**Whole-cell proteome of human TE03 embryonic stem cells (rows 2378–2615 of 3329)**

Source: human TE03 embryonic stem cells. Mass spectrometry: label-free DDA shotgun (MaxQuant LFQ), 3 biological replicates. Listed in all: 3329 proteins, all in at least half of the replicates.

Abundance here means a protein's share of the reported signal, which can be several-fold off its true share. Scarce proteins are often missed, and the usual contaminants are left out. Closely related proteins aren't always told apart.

rank	symbol	accession	name	share (ppm)	seen in
2378	HERC4	Q5GLZ8	Probable E3 ubiquitin-protein ligase HERC4	17	3/3
2379	POGLUT3	Q7Z4H8	Protein O-glucosyltransferase 3	17	3/3
2380	RCL1	Q9Y2P8	RNA 3'-terminal phosphate cyclase-like protein	17	3/3
2381	PMVK	Q15126	Phosphomevalonate kinase	17	3/3
2382	SIGMAR1	Q99720	Sigma non-opioid intracellular receptor 1	17	3/3
2383	ORC2	Q13416	Origin recognition complex subunit 2	17	3/3
2384	RAB35	Q15286	Ras-related protein Rab-35	17	3/3
2385	ATP2B4	P23634	Plasma membrane calcium-transporting ATPase 4	17	3/3
2386	MRPS34	P82930	Small ribosomal subunit protein mS34	17	3/3
2387	GPX8	Q8TED1	Probable glutathione peroxidase 8	17	3/3
2388	QRICH1	Q2TAL8	Transcriptional regulator QRICH1	17	3/3
2389	ZCCHC8	Q6NZY4	Zinc finger CCHC domain-containing protein 8	17	3/3
2390	DHX29	Q7Z478	ATP-dependent RNA helicase DHX29	17	3/3
2391	PUS1	Q9Y606	Pseudouridylate synthase 1 homolog	17	3/3
2392	FBLIM1	Q8WUP2	Filamin-binding LIM protein 1	17	3/3
2393	NUP88	Q99567	Nuclear pore complex protein Nup88	17	3/3
2394	PRKAR2B	P31323	cAMP-dependent protein kinase type II-beta regulatory subunit	17	3/3
2395	PI4KA	P42356	Phosphatidylinositol 4-kinase alpha	17	3/3
2396	CLPTM1	O96005	Putative lipid scramblase CLPTM1	16	3/3
2397	PALS2	Q9NZW5	Protein PALS2	16	3/3
2398	ZNF512	Q96ME7	Zinc finger protein 512	16	3/3
2399	EPB41L5	Q9HCM4	Band 4.1-like protein 5	16	3/3
2400	REPS1	Q96D71	RalBP1-associated Eps domain-containing protein 1	16	3/3
2401	TUBGCP3	Q96CW5	Gamma-tubulin complex component 3	16	3/3
2402	RRM2B	Q7LG56	Ribonucleoside-diphosphate reductase subunit M2 B	16	3/3
2403	TRAPPC3	O43617	Trafficking protein particle complex subunit 3	16	3/3
2404	SELENOI	Q9C0D9	Ethanolaminephosphotransferase 1	16	3/3
2405	TMEM167A	Q8TBQ9	Protein kish-A	16	3/3
2406	MRPL40	Q9NQ50	Large ribosomal subunit protein mL40	16	3/3
2407	HBS1L	Q9Y450	HBS1-like protein	16	3/3
2408	HEBP2	Q9Y5Z4	Heme-binding protein 2	16	3/3
2409	UTRN	P46939	Utrophin	16	3/3
2410	PTGR2	Q8N8N7	Prostaglandin reductase 2	16	3/3
2411	SRPK2	P78362	SRSF protein kinase 2	16	3/3
2412	TRIM33	Q9UPN9	E3 ubiquitin-protein ligase TRIM33	16	3/3
2413	ABHD12	Q8N2K0	Lysophosphatidylserine lipase ABHD12	16	3/3
2414	MRPL9	Q9BYD2	Large ribosomal subunit protein bL9m	16	3/3
2415	UBE2T	Q9NPD8	Ubiquitin-conjugating enzyme E2 T	16	3/3
2416	PDCD4	Q53EL6	Programmed cell death protein 4	16	2/3
2417	OS9	Q13438	Protein OS-9	16	3/3
2418	PTPN12	Q05209	Tyrosine-protein phosphatase non-receptor type 12	16	3/3
2419	BCL2L13	Q9BXK5	Bcl-2-like protein 13	16	3/3
2420	VPS28	Q9UK41	Vacuolar protein sorting-associated protein 28 homolog	16	3/3
2421	CHID1	Q9BWS9	Chitinase domain-containing protein 1	16	2/3
2422	THOC3	Q96J01	THO complex subunit 3	16	3/3
2423	UTP14A	Q9BVJ6	U3 small nucleolar RNA-associated protein 14 homolog A	16	3/3
2424	GFPT2	O94808	Glutamine--fructose-6-phosphate aminotransferase [isomerizing] 2	16	3/3
2425	NDUFB7	P17568	NADH dehydrogenase [ubiquinone] 1 beta subcomplex subunit 7	16	3/3
2426	MRPL54	Q6P161	Large ribosomal subunit protein mL54	16	3/3
2427	WDR33	Q9C0J8	pre-mRNA 3' end processing protein WDR33	16	3/3
2428	AS3MT	Q9HBK9	Arsenite methyltransferase	16	3/3
2429	PARVA	Q9NVD7	Alpha-parvin	16	3/3
2430	POLR1G	O15446	DNA-directed RNA polymerase I subunit RPA34	16	3/3
2431	EARS2	Q5JPH6	Nondiscriminating glutamyl-tRNA synthetase EARS2, mitochondrial	16	3/3
2432	PARD6B	Q9BYG5	Partitioning defective 6 homolog beta	16	3/3
2433	ZFPL1	O95159	Zinc finger protein-like 1	15	3/3
2434	HDDC2	Q7Z4H3	5'-deoxynucleotidase HDDC2	15	3/3
2435	SYNJ2BP	P57105	Synaptojanin-2-binding protein	15	3/3
2436	ATP6AP1	Q15904	V-type proton ATPase subunit S1	15	3/3
2437	MRPL23	Q16540	Large ribosomal subunit protein uL23m	15	3/3
2438	TPX2	Q9ULW0	Targeting protein for Xklp2	15	3/3
2439	ARPP19	P56211	cAMP-regulated phosphoprotein 19	15	3/3
2440	UBQLN2	Q9UHD9	Ubiquilin-2	15	3/3
2441	RAB5A	P20339	Ras-related protein Rab-5A	15	3/3
2442	DAXX	Q9UER7	Death domain-associated protein 6	15	3/3
2443	SMAP1	Q8IYB5	Stromal membrane-associated protein 1	15	3/3
2444	PAPOLA/PAPOLB	P51003	Poly(A) polymerase alpha	15	3/3
2445	CDK5RAP3	Q96JB5	CDK5 regulatory subunit-associated protein 3	15	3/3
2446	ABCB7	O75027	Iron-sulfur clusters transporter ABCB7, mitochondrial	15	3/3
2447	GADD45GIP1	Q8TAE8	Large ribosomal subunit protein mL64	15	3/3
2448	STXBP3	O00186	Syntaxin-binding protein 3	15	3/3
2449	LAMTOR2	Q9Y2Q5	Ragulator complex protein LAMTOR2	15	3/3
2450	GULP1	Q9UBP9	PTB domain-containing engulfment adapter protein 1	15	3/3
2451	HYPK	Q9NX55	Huntingtin-interacting protein K	15	3/3
2452	ABHD11	Q8NFV4	sn-1-specific diacylglycerol lipase ABHD11	15	3/3
2453	ERMP1	Q7Z2K6	Endoplasmic reticulum metallopeptidase 1	15	3/3
2454	CGN	Q9P2M7	Cingulin	15	3/3
2455	EIF4EBP2	Q13542	Eukaryotic translation initiation factor 4E-binding protein 2	15	3/3
2456	PSMG2	Q969U7	Proteasome assembly chaperone 2	15	3/3
2457	CCDC6	Q16204	Coiled-coil domain-containing protein 6	15	2/3
2458	ELOVL5	Q9NYP7	Very long chain fatty acid elongase 5	15	3/3
2459	SFXN3	Q9BWM7	Sideroflexin-3	15	3/3
2460	POU5F2	Q8N7G0	POU domain, class 5, transcription factor 2	15	2/3
2461	HIGD2A	Q9BW72	HIG1 domain family member 2A, mitochondrial	15	2/3
2462	NEK9	Q8TD19	Serine/threonine-protein kinase Nek9	15	3/3
2463	HMGCL	P35914	Hydroxymethylglutaryl-CoA lyase, mitochondrial	15	3/3
2464	ACTR1B	P42025	Beta-centractin	15	3/3
2465	RCOR2	Q8IZ40	REST corepressor 2	15	3/3
2466	MRPS9	P82933	Small ribosomal subunit protein uS9m	15	3/3
2467	GTF3C5	Q9Y5Q8	General transcription factor 3C polypeptide 5	15	3/3
2468	DCUN1D1	C9JVE2	DCN1-like protein	15	3/3
2469	POU2F1/POU2F3/POU2F2	P14859	POU domain, class 2, transcription factor 1	15	3/3
2470	BCKDHB	P21953	2-oxoisovalerate dehydrogenase subunit beta, mitochondrial	15	3/3
2471	TBC1D5	Q92609	TBC1 domain family member 5	15	3/3
2472	PTK2	Q05397	Focal adhesion kinase 1	15	3/3
2473	EDC3	Q96F86	Enhancer of mRNA-decapping protein 3	15	3/3
2474	MRPL48	Q96GC5	Large ribosomal subunit protein mL48	15	3/3
2475	UBE2H	P62256	Ubiquitin-conjugating enzyme E2 H	15	3/3
2476	RBM22	Q9NW64	Pre-mRNA-splicing factor RBM22	15	3/3
2477	MTHFD2	P13995	Bifunctional methylenetetrahydrofolate dehydrogenase/cyclohydrolase, mitochondrial	15	3/3
2478	LARS2	Q15031	Leucine--tRNA ligase, mitochondrial	15	3/3
2479	CDIPT	O14735	CDP-diacylglycerol--inositol 3-phosphatidyltransferase	15	2/3
2480	ADNP	Q9H2P0	Activity-dependent neuroprotector homeobox protein	15	3/3
2481	POFUT2	Q9Y2G5	GDP-fucose protein O-fucosyltransferase 2	15	3/3
2482	MTOR	P42345	Serine/threonine-protein kinase mTOR	14	3/3
2483	BIRC6	Q9NR09	Dual E2 ubiquitin-conjugating enzyme/E3 ubiquitin-protein ligase BIRC6	14	3/3
2484	TIGAR	Q9NQ88	Fructose-2,6-bisphosphatase TIGAR	14	3/3
2485	MRPL50	Q8N5N7	Large ribosomal subunit protein mL50	14	3/3
2486	UTP25	Q68CQ4	U3 small nucleolar RNA-associated protein 25 homolog	14	3/3
2487	TMT1A	Q9H8H3	Thiol S-methyltransferase TMT1A	14	3/3
2488	RMDN3	Q96TC7	Regulator of microtubule dynamics protein 3	14	3/3
2489	PRKAA1	Q13131	5'-AMP-activated protein kinase catalytic subunit alpha-1	14	3/3
2490	NDUFS4	O43181	NADH dehydrogenase [ubiquinone] iron-sulfur protein 4, mitochondrial	14	3/3
2491	TRMT61A	Q96FX7	tRNA (adenine(58)-N(1))-methyltransferase catalytic subunit TRMT61A	14	3/3
2492	PON2	Q15165	Serum paraoxonase/arylesterase 2	14	3/3
2493	RBMS1	P29558	RNA-binding motif, single-stranded-interacting protein 1	14	3/3
2494	EPB41L3	Q9Y2J2	Band 4.1-like protein 3	14	3/3
2495	TRNT1	Q96Q11	CCA tRNA nucleotidyltransferase 1, mitochondrial	14	3/3
2496	GCLM	P48507	Glutamate--cysteine ligase regulatory subunit	14	3/3
2497	TMED1	Q13445	Transmembrane emp24 domain-containing protein 1	14	3/3
2498	MRPS25	P82663	Small ribosomal subunit protein mS25	14	3/3
2499	RBM12B	Q8IXT5	RNA-binding protein 12B	14	3/3
2500	ATP6AP2	O75787	Renin receptor	14	3/3
2501	SMARCA1	P28370	SWI/SNF-related matrix-associated actin-dependent regulator of chromatin subfamily A member 1	14	3/3
2502	CSTF2T	Q9H0L4	Cleavage stimulation factor subunit 2 tau variant	14	3/3
2503	PPP3CA	Q08209	Protein phosphatase 3 catalytic subunit alpha	14	3/3
2504	EPHX2	P34913	Bifunctional epoxide hydrolase 2	14	3/3
2505	PLK1	P53350	Serine/threonine-protein kinase PLK1	14	3/3
2506	NDUFA12	Q9UI09	NADH dehydrogenase [ubiquinone] 1 alpha subcomplex subunit 12	14	3/3
2507	KPNA1	P52294	Importin subunit alpha-5	14	2/3
2508	MVD	P53602	Diphosphomevalonate decarboxylase	14	3/3
2509	SDF2	Q99470	Stromal cell-derived factor 2	14	3/3
2510	SPC25	Q9HBM1	Kinetochore protein Spc25	14	3/3
2511	SEC24B	O95487	Protein transport protein Sec24B	14	3/3
2512	ASCC3	Q8N3C0	Activating signal cointegrator 1 complex subunit 3	14	3/3
2513	SUPV3L1	Q8IYB8	ATP-dependent RNA helicase SUPV3L1, mitochondrial	14	3/3
2514	RIGI	O95786	Antiviral innate immune response receptor RIG-I	14	3/3
2515	NUDT9	Q9BW91	ADP-ribose pyrophosphatase, mitochondrial	14	3/3
2516	DDRGK1	Q96HY6	DDRGK domain-containing protein 1	14	3/3
2517	UBAP2	Q5T6F2	Ubiquitin-associated protein 2	14	3/3
2518	MORF4L1	Q9UBU8	Mortality factor 4-like protein 1	14	3/3
2519	GEMIN2	O14893	Gem-associated protein 2	14	3/3
2520	SLC29A1	Q99808	Equilibrative nucleoside transporter 1	14	3/3
2521	SUPT4H1	P63272	Transcription elongation factor SPT4	14	2/3
2522	DRAP1	Q14919	Dr1-associated corepressor	14	3/3
2523	L2HGDH	Q9H9P8	L-2-hydroxyglutarate dehydrogenase, mitochondrial	14	3/3
2524	GTF2E1	P29083	General transcription factor IIE subunit 1	14	3/3
2525	FANCD2	Q9BXW9	Fanconi anemia group D2 protein	14	3/3
2526	HACL1	Q9UJ83	2-hydroxyacyl-CoA lyase 1	14	3/3
2527	POLR2G	P62487	DNA-directed RNA polymerase II subunit RPB7	14	3/3
2528	UBL5	Q9BZL1	Ubiquitin-like protein 5	14	3/3
2529	TRAM1	Q15629	Translocating chain-associated membrane protein 1	14	3/3
2530	KDSR	Q06136	3-ketodihydrosphingosine reductase	14	2/3
2531	PXN	P49023	Paxillin	14	2/3
2532	VRTN	Q9H8Y1	Vertnin	14	3/3
2533	MRPL41	Q8IXM3	Large ribosomal subunit protein mL41	14	3/3
2534	PXDN	Q92626	Peroxidasin homolog	14	3/3
2535	STK4	Q13043	Serine/threonine-protein kinase 4	14	3/3
2536	PIGS	Q96S52	GPI-anchor transamidase component PIGS	14	3/3
2537	PDXP	Q96GD0	Chronophin	14	3/3
2538	ENPP1	P22413	Ectonucleotide pyrophosphatase/phosphodiesterase family member 1	14	3/3
2539	SMIM20	Q8N5G0	Small integral membrane protein 20	14	3/3
2540	MORF4L2	Q15014	Mortality factor 4-like protein 2	14	3/3
2541	NVL	O15381	Nuclear valosin-containing protein-like	14	3/3
2542	DERL1	Q9BUN8	Derlin-1	14	3/3
2543	MYLK	Q15746	Myosin light chain kinase, smooth muscle	14	3/3
2544	ANKHD1/ANKRD17	Q8IWZ3	Ankyrin repeat and KH domain-containing protein 1	14	3/3
2545	SEL1L	Q9UBV2	Protein sel-1 homolog 1	14	3/3
2546	DLG3	Q92796	Disks large homolog 3	14	3/3
2547	BZW2	Q9Y6E2	eIF5-mimic protein 1	14	3/3
2548	METTL1	Q9UBP6	tRNA (guanine-N(7)-)-methyltransferase	14	3/3
2549	MKI67	P46013	Proliferation marker protein Ki-67	13	3/3
2550	RPAP1	Q9BWH6	RNA polymerase II-associated protein 1	13	3/3
2551	NIPSNAP3A	Q9UFN0	Protein NipSnap homolog 3A	13	3/3
2552	KGD4	P82909	Alpha-ketoglutarate dehydrogenase component 4	13	3/3
2553	DBR1	Q9UK59	Lariat debranching enzyme	13	3/3
2554	HDGFL3	Q9Y3E1	Hepatoma-derived growth factor-related protein 3	13	3/3
2555	POLR2C	P19387	DNA-directed RNA polymerase II subunit RPB3	13	2/3
2556	ABCC1	P33527	Multidrug resistance-associated protein 1	13	2/3
2557	PEF1	Q9UBV8	Peflin	13	3/3
2558	VPS25	Q9BRG1	Vacuolar protein-sorting-associated protein 25	13	3/3
2559	TUBGCP2	Q9BSJ2	Gamma-tubulin complex component 2	13	3/3
2560	MRPL45	Q9BRJ2	Large ribosomal subunit protein mL45	13	3/3
2561	RAB8A	P61006	Ras-related protein Rab-8A	13	3/3
2562	THOC5	Q13769	THO complex subunit 5	13	3/3
2563	DCTN4	Q9UJW0	Dynactin subunit 4	13	3/3
2564	DHFR	P00374	Dihydrofolate reductase	13	3/3
2565	TMEM165	Q9HC07	Putative divalent cation/proton antiporter TMEM165	13	3/3
2566	GINS4	Q9BRT9	DNA replication complex GINS protein SLD5	13	3/3
2567	RAP2C/RAP2A	Q9Y3L5	Ras-related protein Rap-2c	13	3/3
2568	PLPP3	O14495	Phospholipid phosphatase 3	13	3/3
2569	NCEH1	Q6PIU2	Neutral cholesterol ester hydrolase 1	13	3/3
2570	NAPG	Q99747	Gamma-soluble NSF attachment protein	13	3/3
2571	KIFC1	Q9BW19	Kinesin-like protein KIFC1	13	3/3
2572	ZPR1	O75312	Zinc finger protein ZPR1	13	3/3
2573	MT-ND1	P03886	NADH-ubiquinone oxidoreductase chain 1	13	3/3
2574	PTPN2	P17706	Tyrosine-protein phosphatase non-receptor type 2	13	3/3
2575	SETD3	Q86TU7	Actin-histidine N-methyltransferase	13	3/3
2576	NFYC	Q13952	Nuclear transcription factor Y subunit gamma	13	3/3
2577	RAB33B	Q9H082	Ras-related protein Rab-33B	13	3/3
2578	RNF126	Q9BV68	E3 ubiquitin-protein ligase RNF126	13	3/3
2579	NDUFB5	O43674	NADH dehydrogenase [ubiquinone] 1 beta subcomplex subunit 5, mitochondrial	13	3/3
2580	TRAPPC5	Q8IUR0	Trafficking protein particle complex subunit 5	13	3/3
2581	NAXD	Q8IW45	ATP-dependent (S)-NAD(P)H-hydrate dehydratase	13	3/3
2582	MLF2	Q15773	Myeloid leukemia factor 2	13	3/3
2583	VPS4A	Q9UN37	Vacuolar protein sorting-associated protein 4A	13	3/3
2584	AQR	O60306	RNA helicase aquarius	13	2/3
2585	ECHDC3	Q96DC8	Enoyl-CoA hydratase domain-containing protein 3, mitochondrial	13	3/3
2586	EXOC2	Q96KP1	Exocyst complex component 2	13	3/3
2587	COMMD8	Q9NX08	COMM domain-containing protein 8	13	2/3
2588	NTMT1	Q9BV86	N-terminal Xaa-Pro-Lys N-methyltransferase 1	13	3/3
2589	ARHGEF18	Q6ZSZ5	Rho guanine nucleotide exchange factor 18	13	3/3
2590	SART1	O43290	U4/U6.U5 tri-snRNP-associated protein 1	13	3/3
2591	NCAPH	Q15003	Condensin complex subunit 2	13	3/3
2592	ACP2	P11117	Lysosomal acid phosphatase	13	3/3
2593	CECR2	Q9BXF3	Chromatin remodeling regulator CECR2	13	3/3
2594	NCBP2	P52298	Nuclear cap-binding protein subunit 2	13	3/3
2595	RFC1	P35251	Replication factor C subunit 1	13	3/3
2596	DNM3	Q9UQ16	Dynamin-3	13	3/3
2597	PCYT1A	P49585	Choline-phosphate cytidylyltransferase A	13	3/3
2598	SQSTM1	Q13501	Sequestosome-1	13	3/3
2599	TMEM214	Q6NUQ4	Transmembrane protein 214	13	2/3
2600	FN3KRP	Q9HA64	Ketosamine-3-kinase	13	3/3
2601	ELP3	Q9H9T3	Elongator complex protein 3	13	3/3
2602	HSDL1	Q3SXM5	Inactive hydroxysteroid dehydrogenase-like protein 1	13	2/3
2603	DCAKD	Q8WVC6	Dephospho-CoA kinase domain-containing protein	13	3/3
2604	ARMC10	Q8N2F6	Armadillo repeat-containing protein 10	13	3/3
2605	NME3	Q13232	Nucleoside diphosphate kinase 3	13	3/3
2606	SMYD5	Q6GMV2	Protein-lysine N-trimethyltransferase SMYD5	13	3/3
2607	GET4	Q7L5D6	Golgi to ER traffic protein 4 homolog	13	3/3
2608	SRSF4	Q08170	Serine/arginine-rich splicing factor 4	13	3/3
2609	WAPL	Q7Z5K2	Wings apart-like protein homolog	13	3/3
2610	CD276	Q5ZPR3	CD276 antigen	13	3/3
2611	IWS1	Q96ST2	Protein IWS1 homolog	13	3/3
2612	SLC44A2	Q8IWA5	Choline transporter-like protein 2	13	3/3
2613	ACADVL	P49748	Very long-chain specific acyl-CoA dehydrogenase, mitochondrial	12	3/3
2614	RAF1/ARAF/BRAF	P04049	RAF proto-oncogene serine/threonine-protein kinase	12	3/3
2615	KIF2A	O00139	Kinesin-like protein KIF2A	12	3/3